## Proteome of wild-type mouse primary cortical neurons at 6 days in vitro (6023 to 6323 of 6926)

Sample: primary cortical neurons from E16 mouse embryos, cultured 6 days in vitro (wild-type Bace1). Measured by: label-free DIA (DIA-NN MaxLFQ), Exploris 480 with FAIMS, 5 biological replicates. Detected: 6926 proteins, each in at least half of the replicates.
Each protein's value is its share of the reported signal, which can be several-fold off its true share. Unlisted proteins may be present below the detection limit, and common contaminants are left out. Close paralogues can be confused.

Shisa9 (Protein shisa-9) [Q9CZN4]: 4.6 ppm; Rint1 (RAD50-interacting protein 1) [Q8BZ36]: 4.6 ppm, seen in 4 of 5; Cpeb2 (Cytoplasmic polyadenylation element-binding protein 2) [Q812E0]: 4.6 ppm; Ube2c (Ubiquitin-conjugating enzyme E2 C) [Q9D1C1]: 4.6 ppm, seen in 4 of 5; Afg1l (AFG1-like ATPase) [Q3V384]: 4.6 ppm; Ric1 (Guanine nucleotide exchange factor subunit RIC1) [Q69ZJ7]: 4.6 ppm; Tstd3 (Thiosulfate sulfurtransferase/rhodanese-like domain-containing protein 3) [Q9D0B5]: 4.6 ppm; Stat5b (Signal transducer and activator of transcription 5B) [P42232]: 4.6 ppm; Pdcd11 (Protein RRP5 homolog) [Q6NS46]: 4.6 ppm; Smc5 (Structural maintenance of chromosomes protein 5) [Q8CG46]: 4.6 ppm; Lrig1 (Leucine-rich repeats and immunoglobulin-like domains protein 1) [P70193]: 4.5 ppm.
Nr4a3 (Nuclear receptor subfamily 4 group A member 3) [Q9QZB6]: 4.5 ppm; Helz (Probable helicase with zinc finger domain) [Q6DFV5]: 4.5 ppm; Snph (Syntaphilin) [Q80U23]: 4.5 ppm, seen in 3 of 5; Rcc1l (RCC1-like G exchanging factor-like protein) [Q9CYF5]: 4.5 ppm; Sardh (Sarcosine dehydrogenase, mitochondrial) [Q99LB7]: 4.5 ppm; Dgcr8 (Microprocessor complex subunit DGCR8) [Q9EQM6]: 4.5 ppm; Cox16 (Cytochrome c oxidase assembly protein COX16 homolog, mitochondrial) [Q9CR63]: 4.5 ppm; Plod1 (Procollagen-lysine,2-oxoglutarate 5-dioxygenase 1) [Q9R0E2]: 4.5 ppm; Sesn2 (Sestrin-2) [P58043]: 4.5 ppm; Tada3 (Transcriptional adapter 3) [Q8R0L9]: 4.5 ppm; Prim2 (DNA primase large subunit) [P33610]: 4.5 ppm.
Parva (Alpha-parvin) [Q9EPC1]: 4.5 ppm, seen in 4 of 5; Rtn4rl1 (Reticulon-4 receptor-like 1) [Q8K0S5]: 4.5 ppm, seen in 3 of 5; Sil1 (Nucleotide exchange factor SIL1) [Q9EPK6]: 4.5 ppm; Tab2 (TGF-beta-activated kinase 1 and MAP3K7-binding protein 2) [Q99K90]: 4.5 ppm, seen in 3 of 5; Lipt2 (Octanoyl-[acyl-carrier-protein]:protein N-octanoyltransferase LIPT2, mitochondrial) [Q9D009]: 4.5 ppm; Pogk (Pogo transposable element with KRAB domain) [Q80TC5]: 4.5 ppm; Ccdc136 (Coiled-coil domain-containing protein 136) [Q3TVA9]: 4.4 ppm; Wnt5a (Protein Wnt-5a) [P22725]: 4.4 ppm; Ext2 (Exostosin-2) [P70428]: 4.4 ppm; Fam131b (Protein FAM131B) [Q3TY60]: 4.4 ppm; Myo9b (Unconventional myosin-IXb) [Q9QY06]: 4.4 ppm.
Spg11 (Spatacsin) [Q3UHA3]: 4.4 ppm; Leng8 (Leukocyte receptor cluster member 8 homolog) [Q8CBY3]: 4.4 ppm; Polr3e (DNA-directed RNA polymerase III subunit RPC5) [Q9CZT4]: 4.4 ppm; Xkr7 (XK-related protein 7) [Q5GH64]: 4.4 ppm; Jund (Transcription factor JunD) [P15066]: 4.4 ppm; Cpne8 (Copine-8) [Q9DC53]: 4.4 ppm; Spns1 (Protein spinster homolog 1) [Q8R0G7]: 4.4 ppm; Mroh1 (Maestro heat-like repeat-containing protein family member 1) [E0CZ22]: 4.4 ppm; Dusp12 (Dual specificity protein phosphatase 12) [Q9D0T2]: 4.4 ppm; Rbl2 (Retinoblastoma-like protein 2) [Q64700]: 4.4 ppm; Zscan18 (Zinc finger and SCAN domain-containing 18) [E9PUD6]: 4.4 ppm.
Ap1ar (AP1AR) [E9PYF7]: 4.4 ppm; Dcxr (L-xylulose reductase) [Q91X52]: 4.4 ppm; Taf9 (Transcription initiation factor TFIID subunit 9) [Q8VI33]: 4.4 ppm; Exosc7 (Exosome complex exonuclease RRP42) [Q9D0M0]: 4.3 ppm; Hk2 (Hexokinase-2) [O08528]: 4.3 ppm; Dvl1 (Segment polarity protein dishevelled homolog DVL-1) [P51141]: 4.3 ppm; Noct (Nocturnin) [O35710]: 4.3 ppm; PcgF3 (Polycomb group RING finger protein 3) [Q8BTQ0]: 4.3 ppm; Mettl14 (N(6)-adenosine-methyltransferase non-catalytic subunit METTL14) [Q3UIK4]: 4.3 ppm; Coq3 (Ubiquinone biosynthesis O-methyltransferase, mitochondrial) [Q8BMS4]: 4.3 ppm; Slc16a2 (Monocarboxylate transporter 8) [O70324]: 4.3 ppm.
Adgrb2 (Adhesion G protein-coupled receptor B2) [Q8CGM1]: 4.3 ppm; Gigyf1 (GRB10-interacting GYF protein 1) [Q99MR1]: 4.3 ppm; Dgcr2 (Integral membrane protein DGCR2/IDD) [P98154]: 4.3 ppm; Tnfaip8 (Tumor necrosis factor alpha-induced protein 8) [Q921Z5]: 4.3 ppm; Bnip3 (BCL2/adenovirus E1B 19 kDa protein-interacting protein 3) [O55003]: 4.3 ppm; Malsu1 (Mitochondrial assembly of ribosomal large subunit protein 1) [Q9CWV0]: 4.3 ppm; Fbxo10 (F-box only protein 10) [Q7TQF2]: 4.3 ppm; Myo1e (Unconventional myosin-Ie) [E9Q634]: 4.3 ppm, seen in 4 of 5; Cln3 (Battenin) [Q61124]: 4.3 ppm; Haghl (Hydroxyacylglutathione hydrolase-like protein) [Q9DB32]: 4.2 ppm; Flcn (Folliculin) [Q8QZS3]: 4.2 ppm.
Gria3 (Glutamate receptor 3) [Q9Z2W9]: 4.2 ppm; Pias4 (E3 SUMO-protein ligase PIAS4) [Q9JM05]: 4.2 ppm; Cdan1 (Codanin-1) [Q8CC12]: 4.2 ppm; Eri1 (3'-5' exoribonuclease 1) [Q7TMF2]: 4.2 ppm; Mrps24 (Small ribosomal subunit protein uS3m) [Q9CQV5]: 4.2 ppm; Mapkbp1 (Mitogen-activated protein kinase-binding protein 1) [Q6NS57]: 4.2 ppm; Usp20 (Ubiquitin carboxyl-terminal hydrolase 20) [Q8C6M1]: 4.2 ppm; Synpr (Synaptoporin) [Q8BGN8]: 4.2 ppm; Olfm1 (Noelin) [O88998]: 4.2 ppm, seen in 3 of 5; Gid4 (Glucose-induced degradation protein 4 homolog) [Q9CPY6]: 4.2 ppm; Ptpmt1 (Phosphatidylglycerophosphatase and protein-tyrosine phosphatase 1) [Q66GT5]: 4.2 ppm.
Osbpl5 (Oxysterol-binding protein-related protein 5) [Q9ER64]: 4.2 ppm; Eloa (Elongin-A) [Q8CB77]: 4.2 ppm; Polr3b (DNA-directed RNA polymerase III subunit RPC2) [P59470]: 4.2 ppm; Traf6 (TNF receptor-associated factor 6) [P70196]: 4.2 ppm; Rftn2 (Raftlin-2) [Q8CHX7]: 4.2 ppm; Fzd7 (Frizzled-7) [Q61090]: 4.2 ppm, seen in 4 of 5; Gabarap (Gamma-aminobutyric acid receptor-associated protein) [Q9DCD6]: 4.2 ppm, seen in 3 of 5; Arl13b (ADP-ribosylation factor-like protein 13B) [Q640N2]: 4.2 ppm; Slc16a7 (Monocarboxylate transporter 2) [O70451]: 4.2 ppm; Ankhd1 (Ankyrin repeat and KH domain-containing 1) [E9PUR0]: 4.2 ppm; Sema4a (Semaphorin-4A) [Q62178]: 4.1 ppm.
Tmem175 (Endosomal/lysosomal proton channel TMEM175) [Q9CXY1]: 4.1 ppm; Cadps2 (Calcium-dependent secretion activator 2) [Q8BYR5]: 4.1 ppm; Pcdhga11 (Protocadherin gamma A11) [Q91XY8]: 4.1 ppm, seen in 3 of 5; Mid1 (E3 ubiquitin-protein ligase Midline-1) [O70583]: 4.1 ppm; Fgf1 (Fibroblast growth factor 1) [P61148]: 4.1 ppm; Phkb (Phosphorylase b kinase regulatory subunit beta) [Q7TSH2]: 4.1 ppm, seen in 4 of 5; Ddx59 (Probable ATP-dependent RNA helicase DDX59) [Q9DBN9]: 4.1 ppm; Sema4d (Semaphorin-4D) [O09126]: 4.1 ppm; Dph5 (Diphthine methyl ester synthase) [Q9CWQ0]: 4.1 ppm; Nemp1 (Nuclear envelope integral membrane protein 1) [Q6ZQE4]: 4.1 ppm, seen in 4 of 5; Ice1 (Little elongation complex subunit 1) [E9Q286]: 4.1 ppm, seen in 4 of 5.
Snip1 (Smad nuclear-interacting protein 1) [Q8BIZ6]: 4.1 ppm; Phf23 (PHD finger protein 23) [Q8BSN5]: 4.1 ppm; Cks1b (Cyclin-dependent kinases regulatory subunit 1) [P61025]: 4.1 ppm; Wdr3 (WD repeat-containing protein 3) [Q8BHB4]: 4.1 ppm; Rbmx2 (RNA-binding motif protein, X-linked 2) [Q8R0F5]: 4.1 ppm; Hspg2 (Basement membrane-specific heparan sulfate proteoglycan core protein) [Q05793]: 4.1 ppm; Nsrp1 (Nuclear speckle splicing regulatory protein 1) [Q5NCR9]: 4.1 ppm; Sp1 (Transcription factor Sp1) [O89090]: 4.1 ppm; Kif4 (Chromosome-associated kinesin KIF4) [P33174]: 4 ppm; Prkdc (DNA-dependent protein kinase catalytic subunit) [P97313]: 4 ppm; Tmem50a (Transmembrane protein 50A) [Q9CXL1]: 4 ppm.
Tapbp (Tapasin) [Q9R233]: 4 ppm, seen in 3 of 5; Tex2 (Testis-expressed protein 2) [Q6ZPJ0]: 4 ppm; Rock1 (Rho-associated protein kinase 1) [P70335]: 4 ppm; Garem1 (GRB2-associated and regulator of MAPK protein) [Q3UFT3]: 4 ppm; Cast (Calpastatin) [P51125]: 4 ppm; Rpain (RPA-interacting protein) [Q9CWY9]: 4 ppm; Lmbr1 (Limb region 1 protein) [Q9JIT0]: 4 ppm; Arel1 (Apoptosis-resistant E3 ubiquitin protein ligase 1) [Q8CHG5]: 4 ppm; Ppp3cc (Serine/threonine-protein phosphatase 2B catalytic subunit gamma isoform) [P48455]: 4 ppm; Cp (Ceruloplasmin) [Q61147]: 4 ppm; Man2a1 (Alpha-mannosidase 2) [P27046]: 4 ppm.
Wbp4 (WW domain-binding protein 4) [Q61048]: 4 ppm; Dck (Deoxycytidine kinase) [P43346]: 4 ppm; Taf1 (Transcription initiation factor TFIID subunit 1) [Q80UV9]: 4 ppm; Lmo7 (LIM domain only 7) [E9PYF4]: 4 ppm; Rtf1 (RNA polymerase-associated protein RTF1 homolog) [A2AQ19]: 3.9 ppm; Acox3 (Peroxisomal acyl-coenzyme A oxidase 3) [Q9EPL9]: 3.9 ppm; Prpf18 (Pre-mRNA-splicing factor 18) [Q8BM39]: 3.9 ppm; Nsmce4a (Non-structural maintenance of chromosomes element 4) [G3XA30]: 3.9 ppm, seen in 4 of 5; Znf787 (Zinc finger protein 787) [Q8BIF9]: 3.9 ppm; Dennd2b (DENN domain-containing protein 2B) [Q924W7]: 3.9 ppm, seen in 3 of 5; Cactin (Splicing factor Cactin) [Q9CS00]: 3.9 ppm.
Phlda3 (Pleckstrin homology-like domain family A member 3) [Q9WV95]: 3.9 ppm; Myt1 (Myelin transcription factor 1) [Q8CFC2]: 3.9 ppm; Ptp4a1 (Protein tyrosine phosphatase type IVA 1) [Q63739]: 3.9 ppm; Nek1 (Serine/threonine-protein kinase Nek1) [P51954]: 3.9 ppm; Arid2 (AT-rich interactive domain-containing protein 2) [E9Q7E2]: 3.9 ppm; Mnat1 (CDK-activating kinase assembly factor MAT1) [P51949]: 3.9 ppm; Mkrn1 (E3 ubiquitin-protein ligase makorin-1) [Q9QXP6]: 3.9 ppm; Eif1ad (Probable RNA-binding protein EIF1AD) [Q3THJ3]: 3.9 ppm; Wars2 (Tryptophan--tRNA ligase, mitochondrial) [Q9CYK1]: 3.9 ppm; Peg3 (Paternally-expressed gene 3 protein) [Q3URU2]: 3.9 ppm; Tle4 (Transducin-like enhancer protein 4) [Q62441]: 3.9 ppm.
B4galt6 (Beta-1,4-galactosyltransferase 6) [Q9WVK5]: 3.9 ppm; Slc29a3 (Equilibrative nucleoside transporter 3) [Q99P65]: 3.9 ppm, seen in 3 of 5; Mbtd1 (MBT domain-containing protein 1) [Q6P5G3]: 3.9 ppm; Mrtfa (Myocardin-related transcription factor A) [Q8K4J6]: 3.9 ppm; Rimbp2 (RIMS-binding protein 2) [Q80U40]: 3.9 ppm; Nlrc3 (Protein NLRC3) [Q5DU56]: 3.9 ppm, seen in 3 of 5; Ccdc39 (Coiled-coil domain-containing protein 39) [Q9D5Y1]: 3.9 ppm, seen in 3 of 5; Rbm19 (Probable RNA-binding protein 19) [Q8R3C6]: 3.9 ppm; Usp31 (Ubiquitin-specific peptidase 31) [E9Q6Y8]: 3.9 ppm; Gpatch1 (G patch domain-containing protein 1) [Q9DBM1]: 3.9 ppm; Shroom4 (Protein Shroom4) [Q1W617]: 3.9 ppm.
Snx25 (Sorting nexin-25) [Q3ZT31]: 3.9 ppm; C1qtnf4 (Complement C1q tumor necrosis factor-related protein 4) [Q8R066]: 3.9 ppm, seen in 3 of 5; Abca5 (Cholesterol transporter ABCA5) [Q8K448]: 3.8 ppm; Slain1 (SLAIN motif-containing protein 1) [Q68FF7]: 3.8 ppm; Pigo (GPI ethanolamine phosphate transferase 3, catalytic subunit) [Q9JJI6]: 3.8 ppm; Zcchc24 (Zinc finger CCHC domain-containing protein 24) [B2RVL6]: 3.8 ppm; Epb41l4a (Band 4.1-like protein 4A) [P52963]: 3.8 ppm; Rasa2 (Ras GTPase-activating protein 2) [P58069]: 3.8 ppm; Chaf1a (Chromatin assembly factor 1 subunit A) [Q9QWF0]: 3.8 ppm, seen in 3 of 5; Ugt1a6 (UDP-glucuronosyltransferase 1A6) [Q64435]: 3.8 ppm, seen in 3 of 5; Samd4a (Protein Smaug homolog 1) [Q8CBY1]: 3.8 ppm.
Prkd1 (Serine/threonine-protein kinase D1) [Q62101]: 3.8 ppm; Chaf1b (Chromatin assembly factor 1 subunit B) [Q9D0N7]: 3.8 ppm; Utp15 (U3 small nucleolar RNA-associated protein 15 homolog) [Q8C7V3]: 3.8 ppm; Golim4 (Golgi integral membrane protein 4) [Q8BXA1]: 3.8 ppm; Znf143 (Zinc finger protein 143) [O70230]: 3.8 ppm, seen in 4 of 5; Sdad1 (Protein SDA1 homolog) [Q80UZ2]: 3.8 ppm; Tulp4 (Tubby-related protein 4) [Q9JIL5]: 3.8 ppm; Ncor1 (Nuclear receptor corepressor 1) [Q60974]: 3.8 ppm; Fundc1 (FUN14 domain-containing protein 1) [Q9DB70]: 3.8 ppm; Cep131 (Centrosomal protein of 131 kDa) [Q62036]: 3.8 ppm; Map3k10 (Mitogen-activated protein kinase kinase kinase 10) [Q66L42]: 3.8 ppm.
Tulp3 (Tubby-related protein 3) [O88413]: 3.8 ppm; Mre11 (Double-strand break repair protein MRE11) [Q61216]: 3.8 ppm; Mdga2 (MAM domain-containing glycosylphosphatidylinositol anchor protein 2) [P60755]: 3.8 ppm; Diablo (Diablo IAP-binding mitochondrial protein) [Q9JIQ3]: 3.8 ppm; Akap13 (A-kinase anchor protein 13) [E9Q394]: 3.8 ppm; Adam17 (Disintegrin and metalloproteinase domain-containing protein 17) [Q9Z0F8]: 3.8 ppm; Adam19 (Disintegrin and metalloproteinase domain-containing protein 19) [O35674]: 3.8 ppm; Ccdc177 (Coiled-coil domain-containing protein 177) [Q3UHB8]: 3.8 ppm; Bud13 (BUD13 homolog) [Q8R149]: 3.8 ppm, seen in 4 of 5; Ccsap (Centriole, cilia and spindle-associated protein) [Q8QZT2]: 3.8 ppm; Dhdh (Trans-1,2-dihydrobenzene-1,2-diol dehydrogenase) [Q9DBB8]: 3.8 ppm.
Sema3c (Semaphorin-3C) [Q62181]: 3.8 ppm; Parp3 (Protein mono-ADP-ribosyltransferase PARP3) [Q3ULW8]: 3.8 ppm, seen in 3 of 5; Ttc21b (Tetratricopeptide repeat protein 21B) [Q0HA38]: 3.8 ppm; Scaf11 (SR-related CTD-associated factor 11) [E9PZM7]: 3.8 ppm; Tpd52l1 (Tumor protein D53) [O54818]: 3.7 ppm; Med15 (Mediator of RNA polymerase II transcription subunit 15) [Q924H2]: 3.7 ppm; Dennd11 (DENN domain-containing protein 11) [Q3UHG7]: 3.7 ppm; Lrrn2 (Leucine-rich repeat protein 2, neuronal) [Q6PHP6]: 3.7 ppm; Kdm2b (Lysine-specific demethylase 2B) [Q6P1G2]: 3.7 ppm; Ift46 (Intraflagellar transport protein 46 homolog) [Q9DB07]: 3.7 ppm; Thap11 (THAP domain-containing protein 11) [Q9JJD0]: 3.7 ppm.
Kctd10 (BTB/POZ domain-containing adapter for CUL3-mediated RhoA degradation protein 3) [Q922M3]: 3.7 ppm; Dstyk (Dual serine/threonine and tyrosine protein kinase) [Q6XUX1]: 3.7 ppm; Iqsec3 (IQ motif and SEC7 domain-containing protein 3) [Q3TES0]: 3.7 ppm; Rtn2 (Reticulon-2) [O70622]: 3.7 ppm; Znhit6 (Box C/D snoRNA protein 1) [Q3UFB2]: 3.7 ppm; Fam135a (Protein FAM135A) [Q6NS59]: 3.7 ppm; Adam15 (Disintegrin and metalloproteinase domain-containing protein 15) [O88839]: 3.7 ppm; Tyw3 (tRNA wybutosine-synthesizing protein 3 homolog) [Q8BSA9]: 3.7 ppm; Kcna4 (Potassium voltage-gated channel subfamily A member 4) [Q61423]: 3.7 ppm, seen in 3 of 5; Gpatch8 (G patch domain-containing protein 8) [A2A6A1]: 3.7 ppm, seen in 4 of 5; B4galt7 (Beta-1,4-galactosyltransferase 7) [Q8R087]: 3.7 ppm.
Steep1 (STING ER exit protein) [Q8VDP2]: 3.7 ppm, seen in 4 of 5; Cox17 (Cytochrome c oxidase copper chaperone) [P56394]: 3.7 ppm; Zfp37 (Zinc finger protein 37) [P17141]: 3.7 ppm; Rbm33 (RNA-binding protein 33) [Q9CXK9]: 3.7 ppm; Chuk (Inhibitor of nuclear factor kappa-B kinase subunit alpha) [Q60680]: 3.7 ppm; Yipf6 (Protein YIPF6) [Q8BR70]: 3.7 ppm; Tut1 (Speckle targeted PIP5K1A-regulated poly(A) polymerase) [Q8R3F9]: 3.7 ppm; Traf3ip1 (TRAF3-interacting protein 1) [Q149C2]: 3.7 ppm; Surf2 (Surfeit locus protein 2) [P09926]: 3.7 ppm; Sh3bgrl2 (SH3 domain-binding glutamic acid-rich-like protein 2) [Q8BG73]: 3.7 ppm; Isyna1 (Inositol-3-phosphate synthase 1) [Q9JHU9]: 3.7 ppm.
Asb1 (Ankyrin repeat and SOCS box protein 1) [Q9WV74]: 3.6 ppm; Mrps18a (Large ribosomal subunit protein mL66) [Q99N85]: 3.6 ppm; Abhd5 (1-acylglycerol-3-phosphate O-acyltransferase ABHD5) [Q9DBL9]: 3.6 ppm, seen in 4 of 5; Clk3 (Dual specificity protein kinase CLK3) [O35492]: 3.6 ppm; Xiap (E3 ubiquitin-protein ligase XIAP) [Q60989]: 3.6 ppm, seen in 4 of 5; Q3TQI7 (Splicing factor C9orf78 homolog): 3.6 ppm; Tor3a (Torsin-3A) [Q9ER38]: 3.6 ppm; Fam124a (Family with sequence similarity 124, member A) [D3Z5V4]: 3.6 ppm; Slc2a2 (Solute carrier family 2, facilitated glucose transporter member 2) [P14246]: 3.6 ppm; Aatk (Serine/threonine-protein kinase LMTK1) [Q80YE4]: 3.6 ppm; Capn10 (Calpain-10) [Q9ESK3]: 3.6 ppm.
Btbd9 (BTB/POZ domain-containing protein 9) [Q8C726]: 3.6 ppm; Nap1l5 (Nucleosome assembly protein 1-like 5) [Q9JJF0]: 3.6 ppm; Dennd6a (Protein DENND6A) [Q8BH65]: 3.6 ppm; Letmd1 (LETM1 domain-containing protein 1) [Q924L1]: 3.6 ppm; Dnah8 (Dynein axonemal heavy chain 8) [Q91XQ0]: 3.6 ppm; Atp13a3 (Polyamine-transporting ATPase 13A3) [Q5XF89]: 3.6 ppm; Ezh2 (Histone-lysine N-methyltransferase EZH2) [Q61188]: 3.6 ppm; Klhl3 (Kelch-like protein 3) [E0CZ16]: 3.6 ppm; Zfp871 (Zinc finger protein 871) [G5E905]: 3.6 ppm; Inpp5b (Type II inositol 1,4,5-trisphosphate 5-phosphatase) [Q8K337]: 3.5 ppm; Tlk1 (Serine/threonine-protein kinase tousled-like 1) [Q8C0V0]: 3.5 ppm.
Rab15 (Ras-related protein Rab-15) [Q8K386]: 3.5 ppm, seen in 4 of 5; Clstn2 (Calsyntenin-2) [Q9ER65]: 3.5 ppm; Brat1 (Integrator complex assembly factor BRAT1) [Q8C3R1]: 3.5 ppm; Cntfr (Ciliary neurotrophic factor receptor subunit alpha) [O88507]: 3.5 ppm; Tmem38a (Trimeric intracellular cation channel type A) [Q3TMP8]: 3.5 ppm, seen in 4 of 5; Gmip (GEM-interacting protein) [Q6PGG2]: 3.5 ppm; Ptar1 (Protein prenyltransferase alpha subunit repeat-containing 1) [A0A494B9V8]: 3.5 ppm; Flrt2 (Leucine-rich repeat transmembrane protein FLRT2) [Q8BLU0]: 3.5 ppm; Mfsd2a (Sodium-dependent lysophosphatidylcholine symporter 1) [Q9DA75]: 3.5 ppm; Kctd5 (BTB/POZ domain-containing protein KCTD5) [Q8VC57]: 3.5 ppm; Eid2b (EP300-interacting inhibitor of differentiation 2B) [E9Q2Y0]: 3.5 ppm, seen in 3 of 5.
Ifrd1 (Interferon-related developmental regulator 1) [P19182]: 3.5 ppm; LRWD1 (Leucine-rich repeat and WD repeat-containing protein 1) [Q8BUI3]: 3.5 ppm; C1galt1 (Glycoprotein-N-acetylgalactosamine 3-beta-galactosyltransferase 1) [Q9JJ06]: 3.5 ppm, seen in 4 of 5; Adcy2 (Adenylate cyclase type 2) [Q80TL1]: 3.5 ppm, seen in 4 of 5; Nop16 (Nucleolar protein 16) [Q9CPT5]: 3.5 ppm; Fam193a (Protein FAM193A) [Q8CGI1]: 3.5 ppm; Kit (Mast/stem cell growth factor receptor Kit) [P05532]: 3.5 ppm; Ogfrl1 (Opioid growth factor receptor-like protein 1) [Q8VE52]: 3.5 ppm; Ephb3 (Ephrin type-B receptor 3) [P54754]: 3.5 ppm; Stk32c (Serine/threonine-protein kinase 32C) [Q8QZV4]: 3.5 ppm, seen in 4 of 5; Mau2 (MAU2 chromatid cohesion factor homolog) [Q9D2X5]: 3.5 ppm.
Coil (Coilin) [Q5SU73]: 3.5 ppm; Chpf (Chondroitin sulfate synthase 2) [Q6IQX7]: 3.5 ppm; Pan3 (PAN2-PAN3 deadenylation complex subunit Pan3) [Q640Q5]: 3.4 ppm, seen in 4 of 5; Sik2 (Serine/threonine-protein kinase SIK2) [Q8CFH6]: 3.4 ppm; Synpo2 (Synaptopodin-2) [Q91YE8]: 3.4 ppm, seen in 3 of 5; Taf5 (Transcription initiation factor TFIID subunit 5) [Q8C092]: 3.4 ppm; Noc4l (Nucleolar complex protein 4 homolog) [Q8BHY2]: 3.4 ppm; Rpf2 (Ribosome production factor 2 homolog) [Q9JJ80]: 3.4 ppm; Prrt3 (Proline-rich transmembrane protein 3) [Q6PE13]: 3.4 ppm; Ankrd31 (Ankyrin repeat domain-containing protein 31) [A0A140LI88]: 3.4 ppm; Tor1b (Torsin-1B) [Q9ER41]: 3.4 ppm, seen in 4 of 5.
Xylt1 (Xylosyltransferase 1) [Q811B1]: 3.4 ppm; Vezf1 (Vascular endothelial zinc finger 1) [Q5SXC4]: 3.4 ppm; Clcn5 (H(+)/Cl(-) exchange transporter 5) [Q9WVD4]: 3.4 ppm; Nr3c1 (Glucocorticoid receptor) [P06537]: 3.4 ppm; Degs1 (Sphingolipid delta(4)-desaturase DES1) [O09005]: 3.4 ppm; Gas2l1 (GAS2-like protein 1) [Q8JZP9]: 3.4 ppm, seen in 3 of 5; Klhdc3 (Kelch domain-containing protein 3) [Q8VEM9]: 3.4 ppm; Vav2 (Guanine nucleotide exchange factor VAV2) [Q60992]: 3.4 ppm; Alkbh3 (Alpha-ketoglutarate-dependent dioxygenase alkB homolog 3) [Q8K1E6]: 3.4 ppm; Nol10 (Nucleolar protein 10) [Q5RJG1]: 3.4 ppm; Sox1 (Transcription factor SOX-1) [P53783]: 3.4 ppm.
Ikbkg (NF-kappa-B essential modulator) [O88522]: 3.4 ppm; Sh3rf3 (E3 ubiquitin-protein ligase SH3RF3) [Q8C120]: 3.4 ppm; Rpf1 (Ribosome production factor 1) [Q7TND5]: 3.4 ppm; Obi1 (ORC ubiquitin ligase 1) [Q8K2Y0]: 3.4 ppm; Tnfaip1 (BTB/POZ domain-containing adapter for CUL3-mediated RhoA degradation protein 2) [O70479]: 3.3 ppm, seen in 4 of 5; Rftn1 (Raftlin) [Q6A0D4]: 3.3 ppm; Myof (Myoferlin) [Q69ZN7]: 3.3 ppm, seen in 3 of 5; Taf2 (Transcription initiation factor TFIID subunit 2) [Q8C176]: 3.3 ppm, seen in 4 of 5; Cobl (Protein cordon-bleu) [Q5NBX1]: 3.3 ppm; Tysnd1 (Peroxisomal leader peptide-processing protease) [Q9DBA6]: 3.3 ppm; Pus7l (Pseudouridylate synthase PUS7L) [Q8CE46]: 3.3 ppm.
B4galnt4 (N-acetyl-beta-glucosaminyl-glycoprotein 4-beta-N-acetylgalactosaminyltransferase 1) [Q766D5]: 3.3 ppm; Trip6 (Thyroid receptor-interacting protein 6) [Q9Z1Y4]: 3.3 ppm, seen in 4 of 5; Lrrn3 (Leucine-rich repeat neuronal protein 3) [Q8CBC6]: 3.3 ppm, seen in 4 of 5; Ubxn2b (UBX domain-containing protein 2B) [Q0KL01]: 3.3 ppm.